**ACAD10 – acyl-CoA dehydrogenase family, member 10 in Equus caballus**

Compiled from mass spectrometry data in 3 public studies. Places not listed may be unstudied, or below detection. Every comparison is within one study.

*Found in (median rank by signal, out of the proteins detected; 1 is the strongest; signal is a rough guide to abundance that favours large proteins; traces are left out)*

- right ventricle	#490 of 4600 (1 study)
- left ventricle	#550 of 3600 (2 studies, 470 to 630)
- right atrium	#600 of 3900 (2 studies, 500 to 700)
- left atrium	#740 of 3100 (3 studies, 520 to 980)